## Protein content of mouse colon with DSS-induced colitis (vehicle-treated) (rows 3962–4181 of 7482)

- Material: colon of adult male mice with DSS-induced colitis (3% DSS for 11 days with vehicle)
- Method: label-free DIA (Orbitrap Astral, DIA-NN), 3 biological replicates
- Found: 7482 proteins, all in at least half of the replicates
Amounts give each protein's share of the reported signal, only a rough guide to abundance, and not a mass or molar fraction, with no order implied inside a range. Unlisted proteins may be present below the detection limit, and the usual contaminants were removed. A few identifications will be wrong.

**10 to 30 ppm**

| Gene | Protein name |
| --- | --- |
| Abraxas2 | BRISC complex subunit Abraxas 2 |
| Acox3 | Peroxisomal acyl-coenzyme A oxidase 3 |
| Acyp2 | Acylphosphatase-2 |
| Adar | Double-stranded RNA-specific adenosine deaminase |
| Ag2 | Uncharacterized protein C11orf96 homolog |
| Ahctf1 | Protein ELYS |
| Aifm2 | Ferroptosis suppressor protein 1 |
| Akap1 | A-kinase anchor protein 1, mitochondrial |
| Ampd2 | AMP deaminase 2 |
| Ankrd17 | Ankyrin repeat domain-containing protein 17 |
| Anks1 | Ankyrin repeat and SAM domain containing 1 |
| Araf | Serine/threonine-protein kinase A-Raf |
| Arfgef3 | Brefeldin A-inhibited guanine nucleotide-exchange protein 3 |
| Arfip2 | Arfaptin-2 |
| Arhgap18 | Rho GTPase-activating protein 18 |
| Arrb1 | Beta-arrestin-1 |
| Arsb | Arylsulfatase B |
| Atf7 | Cyclic AMP-dependent transcription factor ATF-7 |
| Atg2b | Autophagy-related protein 2 homolog B |
| Atp1a2 | Sodium/potassium-transporting ATPase subunit alpha-2 |
| Auh | Methylglutaconyl-CoA hydratase, mitochondrial |
| Babam1 | BRISC and BRCA1-A complex member 1 |
| Bcl7c | B-cell CLL/lymphoma 7 protein family member C |
| Becn1 | Beclin-1 |
| Bles03 | UPF0696 protein C11orf68 homolog |
| Bpgm | Bisphosphoglycerate mutase |
| Bri3bp | BRI3-binding protein |
| Bspry | B box and SPRY domain-containing protein |
| Bud31 | Protein BUD31 homolog |
| C1qa | Complement C1q subcomponent subunit A |
| Ccdc124 | Coiled-coil domain-containing protein 124 |
| Ccr1 | C-C chemokine receptor type 1 |
| Cdh11 | Cadherin-11 |
| Cep170 | Centrosomal protein of 170 kDa |
| Cfdp1 | Craniofacial development protein 1 |
| Cggbp1 | CGG triplet repeat-binding protein 1 |
| Chchd6 | MICOS complex subunit Mic25 |
| Chmp2b | Charged multivesicular body protein 2b |
| Cic | Protein capicua homolog |
| Clec2d | C-type lectin domain family 2 member D |
| Cmc1 | COX assembly mitochondrial protein homolog |
| Cnpy4 | Protein canopy homolog 4 |
| Cnrip1 | CB1 cannabinoid receptor-interacting protein 1 |
| Commd1 | COMM domain-containing protein 1 |
| Commd2 | COMM domain-containing protein 2 |
| Commd7 | COMM domain-containing protein 7 |
| Cpsf1 | Cleavage and polyadenylation specificity factor subunit 1 |
| Crnkl1 | Crooked neck-like protein 1 |
| Cttnbp2nl | CTTNBP2 N-terminal-like protein |
| Cux1 | Homeobox protein cut-like |
| Cyp2d22 | Cytochrome P450 |
| Cyp4f40 | Cytochrome P450, family 4, subfamily f, polypeptide 40 |
| Dcaf13 | DDB1- and CUL4-associated factor 13 |
| Dcxr | L-xylulose reductase |
| Dennd4c | DENN domain-containing protein 4C |
| Dhrs11 | Dehydrogenase/reductase SDR family member 11 |
| Diablo | Diablo IAP-binding mitochondrial protein |
| Dip2b | Disco-interacting protein 2 homolog B |
| Dlgap4 | Disks large-associated protein 4 |
| Dock9 | Dedicator of cytokinesis 9 |
| Dpysl4 | Dihydropyrimidinase-related protein 4 |
| Ei24 | Etoposide-induced protein 2.4 |
| Eif2b3 | Translation initiation factor eIF2B subunit gamma |
| Elac2 | Zinc phosphodiesterase ELAC protein 2 |
| Enpp4 | Bis(5'-adenosyl)-triphosphatase enpp4 |
| Ensa | Alpha-endosulfine |
| Ergic2 | Endoplasmic reticulum-Golgi intermediate compartment protein 2 |
| Eri1 | 3'-5' exoribonuclease 1 |
| F9 | Coagulation factor IX |
| Fahd1 | Oxaloacetate tautomerase FAHD1, mitochondrial |
| Fam98a | Protein FAM98A |
| Fdft1 | Squalene synthase |
| Focad | Focadhesin |
| Gabarapl1 | Gamma-aminobutyric acid receptor-associated protein-like 1 |
| Galnt1 | Polypeptide N-acetylgalactosaminyltransferase 1 |
| Galt | Galactose-1-phosphate uridylyltransferase |
| Gbe1 | 1,4-alpha-glucan-branching enzyme |
| Gbp4 | Guanylate-binding protein 4 |
| Gcat | 2-amino-3-ketobutyrate coenzyme A ligase, mitochondrial |
| Gimap8 | GTPase IMAP family member 8 |
| Git2 | GIT ArfGAP 2 |
| Glod5 | Glyoxalase domain-containing protein 5 |
| Glt8d1 | Glycosyltransferase 8 domain-containing protein 1 |
| Gopc | Golgi-associated PDZ and coiled-coil motif-containing protein |
| Gtf2b | Transcription initiation factor IIB |
| Hat1 | Histone acetyltransferase type B catalytic subunit |
| Hdhd3 | Haloacid dehalogenase-like hydrolase domain-containing protein 3 |
| Ighv1-76 | Immunoglobulin heavy variable 1-76 |
| Ighv8-8 | Immunoglobulin heavy variable 8-8 |
| Il16 | Pro-interleukin-16 |
| Impa2 | Inositol monophosphatase 2 |
| IntS13 | Integrator complex subunit 13 |
| Irf2bpl | Probable E3 ubiquitin-protein ligase IRF2BPL |
| Itch | E3 ubiquitin-protein ligase Itchy |
| Kdm2a | Lysine-specific demethylase 2A |
| Keap1 | Kelch-like ECH-associated protein 1 |
| Kif16b | Kinesin family member 16B |
| Loxl1 | Lysyl oxidase homolog 1 |
| Lrrc1 | Leucine-rich repeat-containing protein 1 |
| Lrrc57 | Leucine-rich repeat-containing protein 57 |
| Luc7l | Putative RNA-binding protein Luc7-like 1 |
| Lyar | Cell growth-regulating nucleolar protein |
| Mad1l1 | Mitotic spindle assembly checkpoint protein MAD1 |
| Madd | MAP kinase-activating death domain protein |
| Mark2 | Serine/threonine-protein kinase MARK2 |
| Mbl2 | Mannose-binding protein C |
| Mcl1 | Induced myeloid leukemia cell differentiation protein Mcl-1 homolog |
| Mcrip1 | Mapk-regulated corepressor-interacting protein 1 |
| Med22 | Mediator of RNA polymerase II transcription subunit 22 |
| Mfn1 | Mitofusin-1 |
| Mms19 | MMS19 nucleotide excision repair protein homolog |
| Mndal | Myeloid cell nuclear differentiation antigen-like protein |
| Mpeg1 | Macrophage-expressed gene 1 protein |
| Mrpl21 | Large ribosomal subunit protein bL21m |
| Mrps9 | Small ribosomal subunit protein uS9m |
| Mrto4 | mRNA turnover protein 4 homolog |
| Mtif2 | Translation initiation factor IF-2, mitochondrial |
| Myo1f | Myosin IF |
| Myo9b | Myosin IXb |
| Nadk | NAD kinase |
| Ncbp2 | Nuclear cap-binding protein subunit 2 |
| Ndc1 | Nucleoporin NDC1 |
| Nelfb | Negative elongation factor B |
| Nemf | Ribosome quality control complex subunit NEMF |
| Nipal3 | NIPA-like protein 3 |
| Nkiras2 | NF-kappa-B inhibitor-interacting Ras-like protein 2 |
| Nrbp1 | Nuclear receptor-binding protein |
| Nudt16l1 | Tudor-interacting repair regulator protein |
| Nudt9 | ADP-ribose pyrophosphatase, mitochondrial |
| Nufip2 | FMR1-interacting protein NUFIP2 |
| Nup35 | Nucleoporin NUP35 |
| Nup37 | Nucleoporin Nup37 |
| Nup85 | Nuclear pore complex protein Nup85 |
| Nxpe4 | NXPE family member 4 |
| Oard1 | ADP-ribose glycohydrolase OARD1 |
| Osbpl9 | Oxysterol-binding protein-related protein 9 |
| P01665 | Ig kappa chain V-III region PC 7043 |
| Paf1 | RNA polymerase II-associated factor 1 homolog |
| Paox | Peroxisomal N(1)-acetyl-spermine/spermidine oxidase |
| Parn | Poly(A)-specific ribonuclease PARN |
| Parp12 | Protein mono-ADP-ribosyltransferase PARP12 |
| Pcyt2 | Ethanolamine-phosphate cytidylyltransferase |
| Pdpr | Pyruvate dehydrogenase phosphatase regulatory subunit, mitochondrial |
| Pdss2 | All trans-polyprenyl-diphosphate synthase PDSS2 |
| Pelp1 | Proline-, glutamic acid- and leucine-rich protein 1 |
| Pex19 | Peroxisomal biogenesis factor 19 |
| Plrg1 | Pleiotropic regulator 1 |
| Pmvk | Phosphomevalonate kinase |
| Pola1 | DNA polymerase alpha catalytic subunit |
| Poldip3 | Polymerase delta-interacting protein 3 |
| Polr1c | DNA-directed RNA polymerases I and III subunit RPAC1 |
| Polr2e | DNA-directed RNA polymerases I, II, and III subunit RPABC1 |
| Polr2l | DNA-directed RNA polymerases I, II, and III subunit RPABC5 |
| Ppig | Peptidyl-prolyl cis-trans isomerase G |
| Ppp1r13b | Apoptosis-stimulating of p53 protein 1 |
| Ppp1r14d | Protein phosphatase 1 regulatory subunit 14D |
| Ppp2r1b | Protein phosphatase 2, regulatory subunit A, beta |
| Ppp4r2 | Serine/threonine-protein phosphatase 4 regulatory subunit 2 |
| Prkaa2 | 5'-AMP-activated protein kinase catalytic subunit alpha-2 |
| Prpf38b | Pre-mRNA-splicing factor 38B |
| Psmg3 | Proteasome assembly chaperone 3 |
| Ptges | Prostaglandin E synthase |
| Ptp4a2 | Protein tyrosine phosphatase type IVA 2 |
| Ptprk | Receptor-type tyrosine-protein phosphatase kappa |
| Rab27b | Ras-related protein Rab-27B |
| Rab3gap1 | Rab3 GTPase-activating protein catalytic subunit |
| Rab3ip | Rab-3A-interacting protein |
| Rabep2 | Rab GTPase-binding effector protein 2 |
| Rabgap1 | Rab GTPase-activating protein 1 |
| Rap2a | Ras-related protein Rap-2a |
| Retreg3 | Reticulophagy regulator 3 |
| Rps6ka4 | Ribosomal protein S6 kinase alpha-4 |
| Rrp12 | RRP12-like protein |
| Rusf1 | RUS family member 1 |
| Sco1 | Protein SCO1 homolog, mitochondrial |
| Septin1 | Septin 1 |
| Sh3bp1 | SH3 domain-binding protein 1 |
| Sigirr | Single Ig IL-1-related receptor |
| Sirt7 | NAD-dependent protein deacetylase sirtuin-7 |
| Slc12a9 | Solute carrier family 12 member 9 |
| Slc22a18 | Solute carrier family 22 (organic cation transporter), member 18 |
| Slc33a1 | Acetyl-coenzyme A transporter 1 |
| Slc37a2 | Glucose-6-phosphate exchanger SLC37A2 |
| Slirp | SRA stem-loop-interacting RNA-binding protein, mitochondrial |
| Smarcd1 | SWI/SNF-related matrix-associated actin-dependent regulator of chromatin subfamily D member 1 |
| Smpd2 | Sphingomyelin phosphodiesterase 2 |
| Smpd4 | Sphingomyelin phosphodiesterase 4 |
| Speg | Striated muscle-specific serine/threonine-protein kinase |
| Spg7 | Mitochondrial inner membrane m-AAA protease component paraplegin |
| Stat2 | Signal transducer and activator of transcription |
| Stk38 | Serine/threonine-protein kinase 38 |
| Stx11 | Syntaxin 11 |
| Sult1c2 | Sulfotransferase 1C2 |
| Supt5h | Transcription elongation factor SPT5 |
| Synrg | Synergin, gamma |
| Syp | Synaptophysin |
| Sypl1 | Synaptophysin-like protein 1 |
| Syvn1 | E3 ubiquitin-protein ligase synoviolin |
| Thumpd3 | tRNA (guanine(6)-N(2))-methyltransferase THUMP3 |
| Timm17b | Mitochondrial import inner membrane translocase subunit Tim17-B |
| Tmc4 | Voltage-gated chloride channel TMC4 |
| Tmem165 | Putative divalent cation/proton antiporter TMEM165 |
| Tmem176b | Transmembrane protein 176B |
| Tmem38b | Trimeric intracellular cation channel type B |
| Tmod1 | Tropomodulin-1 |
| Trim12c | Tripartite motif-containing protein 5 |
| Tspan15 | Tetraspanin-15 |
| Txnrd2 | Thioredoxin reductase 2, mitochondrial |
| Urah | 5-hydroxyisourate hydrolase |
| Usp10 | Ubiquitin carboxyl-terminal hydrolase 10 |
| Usp39 | Ubiquitin carboxyl-terminal hydrolase 39 |
| Vps52 | Vacuolar protein sorting-associated protein 52 homolog |
| Wdr18 | WD repeat-containing protein 18 |
| Yif1a | Protein YIF1A |
| Yipf5 | Protein YIPF5 |
| Zbed5 | SCAN domain containing 3 |
| Zbtb7a | Zinc finger and BTB domain-containing protein 7A |
| Zcchc8 | Zinc finger CCHC domain-containing protein 8 |
| Znf326 | DBIRD complex subunit ZNF326 |
| Znrd2 | Protein ZNRD2 |